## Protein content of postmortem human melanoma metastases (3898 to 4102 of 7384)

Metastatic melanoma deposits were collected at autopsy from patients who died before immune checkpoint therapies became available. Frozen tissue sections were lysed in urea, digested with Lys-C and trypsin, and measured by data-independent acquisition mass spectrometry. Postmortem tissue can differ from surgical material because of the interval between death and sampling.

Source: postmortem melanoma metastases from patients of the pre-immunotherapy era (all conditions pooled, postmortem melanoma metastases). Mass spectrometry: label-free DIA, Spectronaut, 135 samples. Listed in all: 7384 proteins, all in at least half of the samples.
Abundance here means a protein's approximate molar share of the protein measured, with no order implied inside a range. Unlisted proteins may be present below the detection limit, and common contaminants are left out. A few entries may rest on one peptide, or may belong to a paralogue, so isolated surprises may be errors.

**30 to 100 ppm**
{"Gene": "ABHD12", "Description": "Lysophosphatidylserine lipase ABHD12"}
{"Gene": "ABR", "Description": "Active breakpoint cluster region-related protein"}
{"Gene": "ADD2", "Description": "Beta-adducin"}
{"Gene": "AFF4", "Description": "AF4/FMR2 family member 4"}
{"Gene": "AGAP3", "Description": "Arf-GAP with GTPase, ANK repeat and PH domain-containing protein 3"}
{"Gene": "ANAPC7", "Description": "Anaphase-promoting complex subunit 7"}
{"Gene": "AP5M1", "Description": "AP-5 complex subunit mu-1"}
{"Gene": "BACC1", "Description": "BPTF-associated chromatin complex component 1"}
{"Gene": "BCL10", "Description": "B-cell lymphoma/leukemia 10"}
{"Gene": "BCS1L", "Description": "Mitochondrial chaperone BCS1"}
{"Gene": "BRD4", "Description": "Bromodomain-containing protein 4"}
{"Gene": "BST1", "Description": "ADP-ribosyl cyclase/cyclic ADP-ribose hydrolase 2"}
{"Gene": "CAB39L", "Description": "Calcium-binding protein 39-like"}
{"Gene": "CAPN5", "Description": "Calpain-5"}
{"Gene": "CCDC127", "Description": "Coiled-coil domain-containing protein 127"}
{"Gene": "CCDC90B", "Description": "Coiled-coil domain-containing protein 90B, mitochondrial"}
{"Gene": "CDC40", "Description": "Pre-mRNA-processing factor 17"}
{"Gene": "CEBPZ", "Description": "CCAAT/enhancer-binding protein zeta"}
{"Gene": "CHTOP", "Description": "Chromatin target of PRMT1 protein"}
{"Gene": "CMTM3", "Description": "CKLF-like MARVEL transmembrane domain-containing protein 3"}
{"Gene": "COG4", "Description": "Conserved oligomeric Golgi complex subunit 4"}
{"Gene": "COL4A4", "Description": "Collagen alpha-4(IV) chain"}
{"Gene": "COQ8A", "Description": "Atypical kinase COQ8A, mitochondrial"}
{"Gene": "CRAT", "Description": "Carnitine O-acetyltransferase"}
{"Gene": "CRY1/CRY2", "Description": "Cryptochrome-1"}
{"Gene": "CTR9", "Description": "RNA polymerase-associated protein CTR9 homolog"}
{"Gene": "DDX56", "Description": "Probable ATP-dependent RNA helicase DDX56"}
{"Gene": "DHRS1", "Description": "Dehydrogenase/reductase SDR family member 1"}
{"Gene": "DMAC2L", "Description": "ATP synthase subunit s, mitochondrial"}
{"Gene": "DOLPP1", "Description": "Dolichyldiphosphatase 1"}
{"Gene": "ECE1", "Description": "Endothelin-converting enzyme 1"}
{"Gene": "EMC10", "Description": "ER membrane protein complex subunit 10"}
{"Gene": "EPDR1", "Description": "Mammalian ependymin-related protein 1"}
{"Gene": "EXOC7", "Description": "Exocyst complex component 7"}
{"Gene": "FCGBP", "Description": "IgGFc-binding protein"}
{"Gene": "FKBP14", "Description": "Peptidyl-prolyl cis-trans isomerase FKBP14"}
{"Gene": "GID8", "Description": "Glucose-induced degradation protein 8 homolog"}
{"Gene": "GOLM1", "Description": "Golgi membrane protein 1"}
{"Gene": "GZMH", "Description": "Granzyme H"}
{"Gene": "HCCS", "Description": "Holocytochrome c-type synthase"}
{"Gene": "IGHV3-15", "Description": "Immunoglobulin heavy variable 3-15"}
{"Gene": "IMP4", "Description": "U3 small nucleolar ribonucleoprotein protein IMP4"}
{"Gene": "IRGQ", "Description": "Immunity-related GTPase family Q protein"}
{"Gene": "ITPR2", "Description": "Inositol 1,4,5-trisphosphate-gated calcium channel ITPR2"}
{"Gene": "KDM1A", "Description": "Lysine-specific histone demethylase 1A"}
{"Gene": "KDM3B", "Description": "Lysine-specific demethylase 3B"}
{"Gene": "LEPROT", "Description": "Leptin receptor gene-related protein"}
{"Gene": "LSS", "Description": "Lanosterol synthase"}
{"Gene": "LYVE1", "Description": "Lymphatic vessel endothelial hyaluronic acid receptor 1"}
{"Gene": "MARCHF5", "Description": "E3 ubiquitin-protein ligase MARCHF5"}
{"Gene": "MCEE", "Description": "Methylmalonyl-CoA epimerase, mitochondrial"}
{"Gene": "MCM7", "Description": "DNA replication licensing factor MCM7"}
{"Gene": "MCRIP1", "Description": "Mapk-regulated corepressor-interacting protein 1"}
{"Gene": "MKRN2", "Description": "E3 ubiquitin-protein ligase makorin-2"}
{"Gene": "MRPS35", "Description": "Small ribosomal subunit protein mS35"}
{"Gene": "MSH6", "Description": "DNA mismatch repair protein Msh6"}
{"Gene": "NCEH1", "Description": "Neutral cholesterol ester hydrolase 1"}
{"Gene": "NECTIN2", "Description": "Nectin-2"}
{"Gene": "NEDD4L", "Description": "E3 ubiquitin-protein ligase NEDD4-like"}
{"Gene": "NHLRC2", "Description": "NHL repeat-containing protein 2"}
{"Gene": "NHLRC3", "Description": "NHL repeat-containing protein 3"}
{"Gene": "NOL12", "Description": "Nucleolar protein 12"}
{"Gene": "NUDT1", "Description": "Oxidized purine nucleoside triphosphate hydrolase"}
{"Gene": "NUDT16", "Description": "U8 snoRNA-decapping enzyme"}
{"Gene": "NUDT19", "Description": "Acyl-coenzyme A diphosphatase NUDT19"}
{"Gene": "NXF1", "Description": "Nuclear RNA export factor 1"}
{"Gene": "OARD1", "Description": "ADP-ribose glycohydrolase OARD1"}
{"Gene": "ODR4", "Description": "Protein odr-4 homolog"}
{"Gene": "OXSM", "Description": "3-oxoacyl-[acyl-carrier-protein] synthase, mitochondrial"}
{"Gene": "PDE6D", "Description": "Retinal rod rhodopsin-sensitive cGMP 3',5'-cyclic phosphodiesterase subunit delta"}
{"Gene": "PDLIM3", "Description": "PDZ and LIM domain protein 3"}
{"Gene": "PEMT", "Description": "Phosphatidylethanolamine N-methyltransferase"}
{"Gene": "PEX5", "Description": "Peroxisomal targeting signal 1 receptor"}
{"Gene": "PGGT1B", "Description": "Geranylgeranyl transferase type-1 subunit beta"}
{"Gene": "PI4K2A", "Description": "Phosphatidylinositol 4-kinase type 2-alpha"}
{"Gene": "PIP4K2C", "Description": "Phosphatidylinositol 5-phosphate 4-kinase type-2 gamma"}
{"Gene": "PIP4P2", "Description": "Type 2 phosphatidylinositol 4,5-bisphosphate 4-phosphatase"}
{"Gene": "PPP1R11", "Description": "E3 ubiquitin-protein ligase PPP1R11"}
{"Gene": "PRPF38A", "Description": "Pre-mRNA-splicing factor 38A"}
{"Gene": "PTPN9", "Description": "Tyrosine-protein phosphatase non-receptor type 9"}
{"Gene": "RABEP1", "Description": "Rab GTPase-binding effector protein 1"}
{"Gene": "RAF1", "Description": "RAF proto-oncogene serine/threonine-protein kinase"}
{"Gene": "RB1CC1", "Description": "RB1-inducible coiled-coil protein 1"}
{"Gene": "RFC5", "Description": "Replication factor C subunit 5"}
{"Gene": "RIC8A", "Description": "Chaperone Ric-8A"}
{"Gene": "RIPK1", "Description": "Receptor-interacting serine/threonine-protein kinase 1"}
{"Gene": "RTL8C", "Description": "Retrotransposon Gag-like protein 8C"}
{"Gene": "RTN4IP1", "Description": "NAD(P)H oxidoreductase RTN4IP1, mitochondrial"}
{"Gene": "SEPHS2", "Description": "Selenide, water dikinase 2"}
{"Gene": "SGSM3", "Description": "Small G protein signaling modulator 3"}
{"Gene": "SLC52A2", "Description": "Solute carrier family 52, riboflavin transporter, member 2"}
{"Gene": "SLTM", "Description": "SAFB-like transcription modulator"}
{"Gene": "SMAP2", "Description": "Stromal membrane-associated protein 2"}
{"Gene": "SNX4", "Description": "Sorting nexin-4"}
{"Gene": "SRSF5", "Description": "Serine/arginine-rich splicing factor 5"}
{"Gene": "STAU2", "Description": "Double-stranded RNA-binding protein Staufen homolog 2"}
{"Gene": "TBC1D2B", "Description": "TBC1 domain family member 2B"}
{"Gene": "TCEAL3", "Description": "Transcription elongation factor A protein-like 3"}
{"Gene": "TFCP2", "Description": "Alpha-globin transcription factor CP2"}
{"Gene": "THG1L", "Description": "Probable tRNA(His) guanylyltransferase"}
{"Gene": "TIMM21", "Description": "Mitochondrial import inner membrane translocase subunit Tim21"}
{"Gene": "TMEM120A", "Description": "Transmembrane protein 120A"}
{"Gene": "TOM1L2", "Description": "TOM1-like protein 2"}
{"Gene": "TOP2A", "Description": "DNA topoisomerase 2-alpha"}
{"Gene": "TRIM21", "Description": "E3 ubiquitin-protein ligase TRIM21"}
{"Gene": "UBE2A", "Description": "Ubiquitin-conjugating enzyme E2 A"}
{"Gene": "UBE3C", "Description": "Ubiquitin-protein ligase E3C"}
{"Gene": "VAV2", "Description": "Guanine nucleotide exchange factor VAV2"}
{"Gene": "WDR26", "Description": "WD repeat-containing protein 26"}
{"Gene": "WFS1", "Description": "Wolframin"}
{"Gene": "WLS", "Description": "Protein wntless homolog"}

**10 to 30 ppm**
{"Gene": "ACBD5", "Description": "Acyl-CoA-binding domain-containing protein 5"}
{"Gene": "AGPAT2", "Description": "1-acyl-sn-glycerol-3-phosphate acyltransferase beta"}
{"Gene": "AHSP", "Description": "Alpha-hemoglobin-stabilizing protein"}
{"Gene": "ANKRD35", "Description": "Ankyrin repeat domain-containing protein 35"}
{"Gene": "AZU1", "Description": "Azurocidin"}
{"Gene": "BCAM", "Description": "Basal cell adhesion molecule"}
{"Gene": "BCKDHA", "Description": "2-oxoisovalerate dehydrogenase subunit alpha, mitochondrial"}
{"Gene": "BHMT", "Description": "Betaine--homocysteine S-methyltransferase 1"}
{"Gene": "BLOC1S1", "Description": "Biogenesis of lysosome-related organelles complex 1 subunit 1"}
{"Gene": "C6", "Description": "Complement component C6"}
{"Gene": "CARMIL1", "Description": "F-actin-uncapping protein LRRC16A"}
{"Gene": "CCDC86", "Description": "Coiled-coil domain-containing protein 86"}
{"Gene": "CDKN2AIP", "Description": "CDKN2A-interacting protein"}
{"Gene": "CGGBP1", "Description": "CGG triplet repeat-binding protein 1"}
{"Gene": "CNOT3", "Description": "CCR4-NOT transcription complex subunit 3"}
{"Gene": "CTH", "Description": "Cystathionine gamma-lyase"}
{"Gene": "DAXX", "Description": "Death domain-associated protein 6"}
{"Gene": "DCT", "Description": "L-dopachrome tautomerase"}
{"Gene": "DHTKD1", "Description": "2-oxoadipate dehydrogenase complex component E1"}
{"Gene": "DIP2A", "Description": "Disco-interacting protein 2 homolog A"}
{"Gene": "EDEM3", "Description": "ER degradation-enhancing alpha-mannosidase-like protein 3"}
{"Gene": "EGLN1", "Description": "Egl nine homolog 1"}
{"Gene": "ELP3", "Description": "Elongator complex protein 3"}
{"Gene": "EPN1", "Description": "Epsin-1"}
{"Gene": "EXOSC5", "Description": "Exosome complex component RRP46"}
{"Gene": "FAM118A", "Description": "Protein FAM118A"}
{"Gene": "FBXO7", "Description": "F-box only protein 7"}
{"Gene": "FITM2", "Description": "Acyl-coenzyme A diphosphatase FITM2"}
{"Gene": "FNTB", "Description": "Protein farnesyltransferase subunit beta"}
{"Gene": "FTSJ3", "Description": "pre-rRNA 2'-O-ribose RNA methyltransferase FTSJ3"}
{"Gene": "GLYR1", "Description": "Cytokine-like nuclear factor N-PAC"}
{"Gene": "GNPAT", "Description": "Dihydroxyacetone phosphate acyltransferase"}
{"Gene": "HDAC6", "Description": "Protein deacetylase HDAC6"}
{"Gene": "HINT3", "Description": "Adenosine 5'-monophosphoramidase HINT3"}
{"Gene": "HSDL1", "Description": "Inactive hydroxysteroid dehydrogenase-like protein 1"}
{"Gene": "IRAK4", "Description": "Interleukin-1 receptor-associated kinase 4"}
{"Gene": "ITGAM", "Description": "Integrin alpha-M"}
{"Gene": "LAIR1", "Description": "Leukocyte-associated immunoglobulin-like receptor 1"}
{"Gene": "LCMT1", "Description": "Leucine carboxyl methyltransferase 1"}
{"Gene": "LRBA", "Description": "Lipopolysaccharide-responsive and beige-like anchor protein"}
{"Gene": "LSAMP", "Description": "Limbic system-associated membrane protein"}
{"Gene": "LSM1", "Description": "U6 snRNA-associated Sm-like protein LSm1"}
{"Gene": "LUZP1", "Description": "Leucine zipper protein 1"}
{"Gene": "MLYCD", "Description": "Malonyl-CoA decarboxylase, mitochondrial"}
{"Gene": "MRPL3", "Description": "Large ribosomal subunit protein uL3m"}
{"Gene": "MT1H", "Description": "Metallothionein-1H"}
{"Gene": "MX2", "Description": "Interferon-induced GTP-binding protein Mx2"}
{"Gene": "NUDT9", "Description": "ADP-ribose pyrophosphatase, mitochondrial"}
{"Gene": "OSBPL1A", "Description": "Oxysterol-binding protein-related protein 1"}
{"Gene": "OTULIN", "Description": "Ubiquitin thioesterase otulin"}
{"Gene": "PDCL3", "Description": "Phosducin-like protein 3"}
{"Gene": "PGLYRP2", "Description": "N-acetylmuramoyl-L-alanine amidase"}
{"Gene": "PIGT", "Description": "GPI-anchor transamidase component PIGT"}
{"Gene": "PNKP", "Description": "Bifunctional polynucleotide phosphatase/kinase"}
{"Gene": "PODXL", "Description": "Podocalyxin"}
{"Gene": "POLA1", "Description": "DNA polymerase alpha catalytic subunit"}
{"Gene": "POLR1F", "Description": "DNA-directed RNA polymerase I subunit RPA43"}
{"Gene": "POLR2A", "Description": "DNA-directed RNA polymerase II subunit RPB1"}
{"Gene": "PPP1R8", "Description": "Nuclear inhibitor of protein phosphatase 1"}
{"Gene": "PPP6R3", "Description": "Serine/threonine-protein phosphatase 6 regulatory subunit 3"}
{"Gene": "PTPRC", "Description": "Receptor-type tyrosine-protein phosphatase C"}
{"Gene": "RAB31", "Description": "Ras-related protein Rab-31"}
{"Gene": "RHOT2", "Description": "Mitochondrial Rho GTPase 2"}
{"Gene": "SFXN4", "Description": "Sideroflexin-4"}
{"Gene": "SGPL1", "Description": "Sphingosine-1-phosphate lyase 1"}
{"Gene": "SH3PXD2A", "Description": "SH3 and PX domain-containing protein 2A"}
{"Gene": "SHPRH", "Description": "E3 ubiquitin-protein ligase SHPRH"}
{"Gene": "SLC37A4", "Description": "Glucose-6-phosphate exchanger SLC37A4"}
{"Gene": "SMARCB1", "Description": "SWI/SNF-related matrix-associated actin-dependent regulator of chromatin subfamily B member 1"}
{"Gene": "SMCHD1", "Description": "Structural maintenance of chromosomes flexible hinge domain-containing protein 1"}
{"Gene": "SMYD5", "Description": "Protein-lysine N-trimethyltransferase SMYD5"}
{"Gene": "SNW1", "Description": "SNW domain-containing protein 1"}
{"Gene": "SOAT1", "Description": "Sterol O-acyltransferase 1"}
{"Gene": "SPRYD7", "Description": "SPRY domain-containing protein 7"}
{"Gene": "SYNPO2", "Description": "Synaptopodin-2"}
{"Gene": "SYT6", "Description": "Synaptotagmin-6"}
{"Gene": "TAOK3", "Description": "Serine/threonine-protein kinase TAO3"}
{"Gene": "TAX1BP1", "Description": "Tax1-binding protein 1"}
{"Gene": "TBC1D24", "Description": "TBC1 domain family member 24"}
{"Gene": "TBK1", "Description": "Serine/threonine-protein kinase TBK1"}
{"Gene": "TMED8", "Description": "Protein TMED8"}
{"Gene": "TMEM165", "Description": "Putative divalent cation/proton antiporter TMEM165"}
{"Gene": "TMEM65", "Description": "Transmembrane protein 65"}
{"Gene": "TOR1A", "Description": "Torsin-1A"}
{"Gene": "TPSB2/TPSAB1", "Description": "Tryptase beta-2"}
{"Gene": "TRIM22", "Description": "E3 ubiquitin-protein ligase TRIM22"}
{"Gene": "TRIP13", "Description": "Pachytene checkpoint protein 2 homolog"}
{"Gene": "TRMT1", "Description": "tRNA (guanine(26)-N(2))-dimethyltransferase"}
{"Gene": "TSTD1", "Description": "Thiosulfate:glutathione sulfurtransferase"}
{"Gene": "VAMP4", "Description": "Vesicle-associated membrane protein 4"}
{"Gene": "VAMP5", "Description": "Vesicle-associated membrane protein 5"}
{"Gene": "VPS52", "Description": "Vacuolar protein sorting-associated protein 52 homolog"}
{"Gene": "WASHC5", "Description": "WASH complex subunit 5"}
{"Gene": "ZKSCAN8", "Description": "Zinc finger protein with KRAB and SCAN domains 8"}